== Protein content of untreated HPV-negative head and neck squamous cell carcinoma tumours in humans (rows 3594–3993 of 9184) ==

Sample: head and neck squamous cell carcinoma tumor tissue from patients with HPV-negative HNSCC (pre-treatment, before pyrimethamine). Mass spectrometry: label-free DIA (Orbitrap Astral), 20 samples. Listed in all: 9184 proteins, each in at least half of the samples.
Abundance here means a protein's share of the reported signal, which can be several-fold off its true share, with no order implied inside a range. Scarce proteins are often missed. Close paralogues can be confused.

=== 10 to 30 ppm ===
Alanine--tRNA ligase, mitochondrial (AARS2); Glucosylceramide transporter ABCA12 (ABCA12); Alpha/beta hydrolase domain-containing protein 17C (ABHD17C); Abl interactor 2 (ABI2); Target of Nesh-SH3 (ABI3BP); Actin-binding LIM protein 2 (ABLIM2); Short-chain specific acyl-CoA dehydrogenase, mitochondrial (ACADS); Acyl-coenzyme A thioesterase 1 (ACOT1); Acyl-coenzyme A thioesterase 13 (ACOT13); Acyl-coenzyme A thioesterase 8 (ACOT8); Gamma-adducin (ADD3); ADP-ribosylhydrolase ARH3 (ADPRS); Adenylosuccinate synthetase isozyme 1 (ADSS1); Anterior gradient protein 2 homolog (AGR2); Type-1 angiotensin II receptor-associated protein (AGTRAP); A-kinase anchor protein 8-like (AKAP8L); RAC-alpha serine/threonine-protein kinase (AKT1); Ankyrin repeat domain-containing protein 11 (ANKRD11); Serine/threonine-protein phosphatase 6 regulatory ankyrin repeat subunit A (ANKRD28); AP-4 complex subunit beta-1 (AP4B1); Adenomatous polyposis coli protein (APC); Apolipoprotein L1 (APOL1); Rho guanine nucleotide exchange factor 7 (ARHGEF7); AT-rich interactive domain-containing protein 1B (ARID1B); ADP-ribosylation factor-like protein 8A (ARL8A).
Armadillo repeat-containing protein 1 (ARMC1); Beta-arrestin-1 (ARRB1); Arylsulfatase A (ARSA); Probable bifunctional dTTP/UTP pyrophosphatase/methyltransferase protein (ASMTL); Asparagine synthetase [glutamine-hydrolyzing] (ASNS); Autophagy-related protein 16-1 (ATG16L1); Ubiquitin-like modifier-activating enzyme ATG7 (ATG7); Atlastin-1 (ATL1); V-type proton ATPase subunit S1 (ATP6AP1); V-type proton ATPase subunit D (ATP6V1D); BRISC and BRCA1-A complex member 2 (BABAM2); BAG family molecular chaperone regulator 5 (BAG5); Large proline-rich protein BAG6 (BAG6); Bromodomain adjacent to zinc finger domain protein 1A (BAZ1A); Basal cell adhesion molecule (BCAM); Pre-mRNA-splicing factor SPF27 (BCAS2); Branched-chain alpha-ketoacid dehydrogenase kinase (BCKDK); B-cell lymphoma/leukemia 10 (BCL10); Bridging integrator 2 (BIN2); RecQ-like DNA helicase BLM (BLM); Ribosome biogenesis protein BOP1 (BOP1); BLOC-1-related complex subunit 5 (BORCS5); Serine hydrolase BPHL (BPHL); Bromodomain-containing protein 4 (BRD4); BRI3-binding protein (BRI3BP).
BRO1 domain-containing protein BROX (BROX); Leydig cell tumor 10 kDa protein homolog (C19orf53); Complement C1r subcomponent-like protein (C1RL); C5a anaphylatoxin chemotactic receptor 1 (C5AR1); CDK2-associated and cullin domain-containing protein 1 (CACUL1); Calpain-5 (CAPN5); Putative caspase recruitment domain-containing protein 17P (CARD17P); 3-oxoacyl-[acyl-carrier-protein] reductase (CBR4); Coiled-coil domain-containing protein 25 (CCDC25); Centriolar coiled-coil protein of 110 kDa (CCP110); Copper chaperone for superoxide dismutase (CCS); CD177 antigen (CD177); T-cell surface antigen CD2 (CD2); C-type lectin domain family 4 member K (CD207); ADP-ribosyl cyclase/cyclic ADP-ribose hydrolase 1 (CD38); Tumor necrosis factor receptor superfamily member 5 (CD40); Leukocyte surface antigen CD53 (CD53); Hsp90 co-chaperone Cdc37-like 1 (CDC37L1); Cyclin-dependent kinase 11B (CDK11B); CDKN2A-interacting protein (CDKN2AIP); Corneodesmosin (CDSN); CCAAT/enhancer-binding protein zeta (CEBPZ); Ceramide synthase 3 (CERS3); Complement factor D (CFD); CGG triplet repeat-binding protein 1 (CGGBP1).
Chromosome alignment-maintaining phosphoprotein 1 (CHAMP1); Chitinase domain-containing protein 1 (CHID1); Rab proteins geranylgeranyltransferase component A 2 (CHML); Probable cytosolic iron-sulfur protein assembly protein CIAO1 (CIAO1); CLIP-associating protein 2 (CLASP2); Protein CMSS1 (CMSS1); Metal transporter CNNM2 (CNNM2); Collagen alpha-1(II) chain (COL2A1); COMM domain-containing protein 4 (COMMD4); Carboxypeptidase A4 (CPA4); Death domain-containing protein CRADD (CRADD); Carnitine O-acetyltransferase (CRAT); Protein disulfide isomerase CRELD1 (CRELD1); Rootletin (CROCC); Peroxisomal carnitine O-octanoyltransferase (CROT); Casein kinase I isoform delta (CSNK1D); Casein kinase II subunit alpha' (CSNK2A2); Cullin-2 (CUL2); Spliceosome-associated protein CWC15 homolog (CWC15); Pre-mRNA-splicing factor CWC22 homolog (CWC22); Cytochrome b-245 light chain (CYBA); Plasma membrane ascorbate-dependent reductase CYBRD1 (CYBRD1); Cytochrome P450 1B1 (CYP1B1); Lanosterol 14-alpha demethylase (CYP51A1); Dystroglycan 1 (DAG1).
Dephospho-CoA kinase domain-containing protein (DCAKD); m7GpppX diphosphatase (DCPS); dCTP pyrophosphatase 1 (DCTPP1); DCN1-like protein 1 (DCUN1D1); Protein DDI1 homolog 2 (DDI2); Probable ATP-dependent RNA helicase DDX20 (DDX20); ATP-dependent RNA helicase DDX3Y (DDX3Y); Probable ATP-dependent RNA helicase DDX49 (DDX49); Defensin beta 4A (DEFB4A); DENN domain-containing protein 4C (DENND4C); Derlin-2 (DERL2); Deoxyhypusine synthase (DHPS); Distal membrane-arm assembly complex protein 1 (DMAC1); Dystrophin (DMD); DnaJ homolog subfamily C member 11 (DNAJC11); Dolichol-phosphate mannosyltransferase subunit 3 (DPM3); tRNA-dihydrouridine(47) synthase [NAD(P)(+)]-like (DUS3L); Dynein light chain Tctex-type 1 (DYNLT1); Ethylmalonyl-CoA decarboxylase (ECHDC1); ER degradation-enhancing alpha-mannosidase-like protein 3 (EDEM3); EGF-containing fibulin-like extracellular matrix protein 2 (EFEMP2); eIF-2-alpha kinase GCN2 (EIF2AK4); Translation initiation factor eIF2B subunit beta (EIF2B2); Eukaryotic translation initiation factor 4E type 3 (EIF4E3); Elongin-A (ELOA).
Echinoderm microtubule-associated protein-like 1 (EML1); Gamma-enolase (ENO2); Mitochondrial enolase superfamily member 1 (ENOSF1); Protein 4.1 (EPB41); Exocyst complex component 4 (EXOC4); Exocyst complex component 5 (EXOC5); Exosome complex component RRP41 (EXOSC4); FAS-associated death domain protein (FADD); Oxaloacetate tautomerase FAHD2A, mitochondrial (FAHD2A); Protein FAM107B (FAM107B); Protein FAM50A (FAM50A); F-box only protein 2 (FBXO2); Fibroblast growth factor-binding protein 1 (FGFBP1); Fibroleukin (FGL2); Peptidyl-prolyl cis-trans isomerase FKBP14 (FKBP14); FK506-binding protein 15 (FKBP15); Friend leukemia integration 1 transcription factor (FLI1); FLYWCH family member 2 (FLYWCH2); Formin-like protein 2 (FMNL2); Fragile X messenger ribonucleoprotein 1 (FMR1); Fibronectin type-III domain-containing protein 3A (FNDC3A); Protein farnesyltransferase/geranylgeranyltransferase type-1 subunit alpha (FNTA); Forkhead box protein J2 (FOXJ2); FYN-binding protein 1 (FYB1); Gamma-aminobutyric acid receptor-associated protein-like 2 (GABARAPL2).
Transcriptional repressor p66-alpha (GATAD2A); Transcriptional repressor p66-beta (GATAD2B); Glutamine amidotransferase-like class 1 domain-containing protein 1 (GATD1); Glycine amidinotransferase, mitochondrial (GATM); GRIP and coiled-coil domain-containing protein 1 (GCC1); Glucose-fructose oxidoreductase domain-containing protein 1 (GFOD1); Alpha-galactosidase A (GLA); Guanine nucleotide-binding protein-like 3 (GNL3); Dihydroxyacetone phosphate acyltransferase (GNPAT); Golgi integral membrane protein 4 (GOLIM4); Golgi SNAP receptor complex member 1 (GOSR1); Alanine aminotransferase 2 (GPT2); Gasdermin-A (GSDMA); Gasdermin-C (GSDMC); Glutathione S-transferase theta-1 (GSTT1); General transcription factor IIF subunit 1 (GTF2F1); Translation factor GUF1, mitochondrial (GUF1); Protein deacetylase HDAC6 (HDAC6); Hepatoma-derived growth factor-related protein 3 (HDGFL3); Probable E3 ubiquitin-protein ligase HERC6 (HERC6); 3-hydroxyisobutyrate dehydrogenase, mitochondrial (HIBADH); HLA class II histocompatibility antigen, DM beta chain (HLA-DMB); Non-histone chromosomal protein HMG-14 (HMGN1); Estradiol 17-beta-dehydrogenase 11 (HSD17B11); Serine protease HTRA1 (HTRA1).
Isoamyl acetate-hydrolyzing esterase 1 homolog (IAH1); Insulin-like growth factor 2 mRNA-binding protein 2 (IGF2BP2); Interleukin-1 receptor type 1 (IL1R1); Importin-8 (IPO8); Ras GTPase-activating-like protein IQGAP2 (IQGAP2); Isochorismatase domain-containing protein 1 (ISOC1); Integrin beta-5 (ITGB5); Tyrosine-protein kinase JAK1 (JAK1); Kallikrein-14 (KLK14); Ragulator complex protein LAMTOR2 (LAMTOR2); La-related protein 7 (LARP7); Ribosomal biogenesis protein LAS1L (LAS1L); Lymphocyte cytosolic protein 2 (LCP2); Protein lin-7 homolog C (LIN7C); Lysyl oxidase homolog 2 (LOXL2); Lysophospholipid acyltransferase 5 (LPCAT3); Volume-regulated anion channel subunit LRRC8A (LRRC8A); E3 ubiquitin-protein ligase listerin (LTN1); Lymphocyte antigen 6 complex locus protein G6c (LY6G6C); Meiosis regulator and mRNA stability factor 1 (MARF1); Mitochondrial antiviral-signaling protein (MAVS); Protein max (MAX); Methylcrotonoyl-CoA carboxylase beta chain, mitochondrial (MCCC2); Mini-chromosome maintenance complex-binding protein (MCMBP); Calcium uniporter protein, mitochondrial (MCU).
E3 ubiquitin-protein ligase MIB1 (MIB1); Protein MIX23 (MIX23); Stromelysin-2 (MMP10); Macrophage metalloelastase (MMP12); MORC family CW-type zinc finger protein 3 (MORC3); Myelin protein zero-like protein 1 (MPZL1); Large ribosomal subunit protein mL39 (MRPL39); Small ribosomal subunit protein uS12m (MRPS12); Small ribosomal subunit protein mS25 (MRPS25); DNA mismatch repair protein Msh3 (MSH3); DNA mismatch repair protein Msh6 (MSH6); Male-specific lethal 1 homolog (MSL1); Cytochrome c oxidase subunit 1 (MT-CO1); Myotubularin-related protein 10 (MTMR10); Methionine synthase (MTR); Metaxin-1 (MTX1); Myosin light chain 5 (MYL5); Unconventional myosin-IXb (MYO9B); NEDD4-binding protein 1 (N4BP1); NAD kinase 2, mitochondrial (NADK2); Neuron navigator 1 (NAV1); Protein NDRG3 (NDRG3); NADH dehydrogenase [ubiquinone] 1 alpha subcomplex subunit 12 (NDUFA12); NADH dehydrogenase [ubiquinone] 1 alpha subcomplex subunit 3 (NDUFA3); NADH dehydrogenase [ubiquinone] 1 alpha subcomplex subunit 4-like 2 (NDUFA4L2).
NADH dehydrogenase [ubiquinone] 1 beta subcomplex subunit 8, mitochondrial (NDUFB8); Nebulin (NEB); Adaptin ear-binding coat-associated protein 1 (NECAP1); Serine/threonine-protein kinase Nek7 (NEK7); Neudesin (NENF); NF-kappa-B inhibitor epsilon (NFKBIE); Cysteine desulfurase (NFS1); Neuroguidin (NGDN); MKI67 FHA domain-interacting nucleolar phosphoprotein (NIFK); NLR family member X1 (NLRX1); U3 small nucleolar RNA-associated protein NOL7 (NOL7); Nitric oxide synthase 3 (NOS3); Neurogenic locus notch homolog protein 3 (NOTCH3); Probable aminopeptidase NPEPL1 (NPEPL1); Nuclear receptor-binding protein 2 (NRBP2); Nurim (NRM); Cytosolic Fe-S cluster assembly factor NUBP1 (NUBP1); Nuclear pore complex protein Nup133 (NUP133); 5-oxoprolinase (OPLAH); Oxysterol-binding protein-related protein 8 (OSBPL8); OTU domain-containing protein 4 (OTUD4); Ubiquitin thioesterase otulin (OTULIN); Prolyl 3-hydroxylase 2 (P3H2); Polyadenylate-binding protein-interacting protein 1 (PAIP1); Palmdelphin (PALMD).
Poly(A) polymerase alpha (PAPOLA); Protein PAXX (PAXX); Propionyl-CoA carboxylase alpha chain, mitochondrial (PCCA); Propionyl-CoA carboxylase beta chain, mitochondrial (PCCB); Pericentriolar material 1 protein (PCM1); [Pyruvate dehydrogenase (acetyl-transferring)] kinase isozyme 2, mitochondrial (PDK2); Pyruvate dehydrogenase phosphatase regulatory subunit, mitochondrial (PDPR); Peroxisomal membrane protein 11B (PEX11B); PHD finger protein 6 (PHF6); Phosphatidylinositol 4-kinase alpha (PI4KA); Phosphoinositide 3-kinase adapter protein 1 (PIK3AP1); Phosphatidylinositol 3-kinase regulatory subunit alpha (PIK3R1); Prolactin-inducible protein (PIP); Pirin (PIR); Plakophilin-2 (PKP2); Putative phospholipase B-like 2 (PLBD2); 1-phosphatidylinositol 4,5-bisphosphate phosphodiesterase beta-2 (PLCB2); 1-phosphatidylinositol 4,5-bisphosphate phosphodiesterase delta-1 (PLCD1); 1-phosphatidylinositol 4,5-bisphosphate phosphodiesterase gamma-1 (PLCG1); Perilipin-4 (PLIN4); GDP-fucose protein O-fucosyltransferase 2 (POFUT2); DNA polymerase alpha catalytic subunit (POLA1); DNA polymerase delta catalytic subunit (POLD1); DNA-directed RNA polymerases I, II, and III subunit RPABC3 (POLR2H); Serum paraoxonase/lactonase 3 (PON3).
Peptidyl-prolyl cis-trans isomerase-like 3 (PPIL3); Protein phosphatase 1A (PPM1A); Protoporphyrinogen oxidase (PPOX); Serine/threonine-protein phosphatase 1 regulatory subunit 10 (PPP1R10); PML-RARA-regulated adapter molecule 1 (PRAM1); 5'-AMP-activated protein kinase catalytic subunit alpha-1 (PRKAA1); Serine/threonine-protein kinase D2 (PRKD2); U4/U6 small nuclear ribonucleoprotein Prp3 (PRPF3); Proteasome assembly chaperone 1 (PSMG1); Focal adhesion kinase 1 (PTK2); Protein-tyrosine kinase 2-beta (PTK2B); Prothymosin alpha (PTMA); Tyrosine-protein phosphatase non-receptor type 23 (PTPN23); Receptor-type tyrosine-protein phosphatase zeta (PTPRZ1); Pseudouridylate synthase 7 homolog (PUS7); Periodic tryptophan protein 1 homolog (PWP1); Paxillin (PXN); Glutaminyl-peptide cyclotransferase-like protein (QPCTL); Ras-related protein Rab-24 (RAB24); Rab3 GTPase-activating protein catalytic subunit (RAB3GAP1); Rab-like protein 3 (RABL3); RAS protein activator like-3 (RASAL3); Serine hydrolase RBBP9 (RBBP9); Splicing factor 45 (RBM17); ATP-dependent DNA helicase Q5 (RECQL5).
Resistin (RETN); Replication factor C subunit 4 (RFC4); GTP-binding protein Rheb (RHEB); Rho-related GTP-binding protein RhoF (RHOF); 2-iminobutanoate/2-iminopropanoate deaminase (RIDA); Telomere-associated protein RIF1 (RIF1); Ribonuclease K6 (RNASE6); Ribonuclease T2 (RNASET2); E3 ubiquitin-protein ligase BRE1B (RNF40); RNA polymerase II-associated protein 1 (RPAP1); Ribonuclease P protein subunit p14 (RPP14); Ras-related GTP-binding protein A (RRAGA); Retinoic acid receptor RXR-alpha (RXRA); U4/U6.U5 tri-snRNP-associated protein 1 (SART1); SR-related and CTD-associated factor 8 (SCAF8); Selenocysteine lyase (SCLY); Syntenin-1 (SDCBP); Succinate dehydrogenase cytochrome b560 subunit, mitochondrial (SDHC); SEC23-interacting protein (SEC23IP); Sentrin-specific protease 3 (SENP3); Septin-1 (SEPTIN1); Serine incorporator 5 (SERINC5); SH3 domain-containing kinase-binding protein 1 (SH3KBP1); Sharpin (SHARPIN); Solute carrier family 12 member 9 (SLC12A9).
Mitochondrial dicarboxylate carrier (SLC25A10); Electrogenic aspartate/glutamate antiporter SLC25A13, mitochondrial (SLC25A13); Solute carrier family 2, facilitated glucose transporter member 3 (SLC2A3); Sodium-coupled neutral amino acid symporter 2 (SLC38A2); Choline transporter-like protein 1 (SLC44A1); Anion exchange protein 2 (SLC4A2); Sodium/hydrogen exchanger 9 (SLC9A9); Stromal membrane-associated protein 2 (SMAP2); Structural maintenance of chromosomes protein 2 (SMC2); Structural maintenance of chromosomes protein 4 (SMC4); Nonsense-mediated mRNA decay factor SMG8 (SMG8); Survival of motor neuron-related-splicing factor 30 (SMNDC1); Sphingomyelin phosphodiesterase 4 (SMPD4); Extracellular superoxide dismutase [Cu-Zn] (SOD3); Sperm-associated antigen 7 (SPAG7); SPATS2-like protein (SPATS2L); Signal peptide peptidase-like 2A (SPPL2A); Sepiapterin reductase (SPR); Signal recognition particle 19 kDa protein (SRP19); Suppressor of tumorigenicity 14 protein (ST14); STAM-binding protein (STAMBP); Signal transducer and activator of transcription 5B (STAT5B); Striatin (STRN); Syntaxin-11 (STX11); Syntaxin-18 (STX18).
SUN domain-containing protein 1 (SUN1); Tyrosine-protein kinase SYK (SYK); Nesprin-3 (SYNE3); Synaptojanin-2-binding protein (SYNJ2BP); TBC1 domain family member 2B (TBC1D2B); Serine/threonine-protein kinase TBK1 (TBK1); Transcription elongation factor A protein-like 3 (TCEAL3); Transcription elongation factor A protein-like 4 (TCEAL4); V-type proton ATPase 116 kDa subunit a 3 (TCIRG1); Trans-Golgi network integral membrane protein 2 (TGOLN2); THO complex subunit 7 (THOC7); Mitochondrial import inner membrane translocase subunit Tim8 A (TIMM8A); Mitochondrial import inner membrane translocase subunit Tim8 B (TIMM8B); TLE family member 5 (TLE5); Transmembrane protein 41A (TMEM41A); Troponin T, fast skeletal muscle (TNNT3); DNA topoisomerase 2-alpha (TOP2A); E3 ubiquitin-protein ligase TRIM56 (TRIM56); Tetraspanin-6 (TSPAN6); Tetratricopeptide repeat protein 38 (TTC38); Dual specificity protein kinase TTK (TTK); Tubulin gamma-1 chain (TUBG1); Gamma-tubulin complex component 3 (TUBGCP3); Terminal uridylyltransferase 7 (TUT7); Uveal autoantigen with coiled-coil domains and ankyrin repeats (UACA).
Ubiquitin-conjugating enzyme E2 Q1 (UBE2Q1); Ubiquitin domain-containing protein UBFD1 (UBFD1); UBX domain-containing protein 4 (UBXN4); Ubiquitin carboxyl-terminal hydrolase isozyme L5 (UCHL5); Ceramide glucosyltransferase (UGCG); Ubiquinol-cytochrome-c reductase complex assembly factor 3 (UQCC3); Nucleolar pre-ribosomal-associated protein 1 (URB1); Ubiquitin carboxyl-terminal hydrolase 10 (USP10); Ubiquitin carboxyl-terminal hydrolase 4 (USP4); Vesicle-associated membrane protein 7 (VAMP7); Vasorin (VASN); Deubiquitinating protein VCPIP1 (VCPIP1); Vacuolar ATPase assembly integral membrane protein VMA21 (VMA21); Vacuolar protein sorting-associated protein 28 homolog (VPS28); Vacuolar protein sorting-associated protein 33A (VPS33A); Vacuolar protein sorting-associated protein VTA1 homolog (VTA1); Actin-binding protein WASF3 (WASF3); WASH complex subunit 4 (WASHC4); WD repeat-containing protein 82 (WDR82); WAS/WASL-interacting protein family member 1 (WIPF1); WAS/WASL-interacting protein family member 2 (WIPF2); Protein Wiz (WIZ); ATPase WRNIP1 (WRNIP1); Zinc finger protein-like 1 (ZFPL1); Zinc finger Ran-binding domain-containing protein 2 (ZRANB2).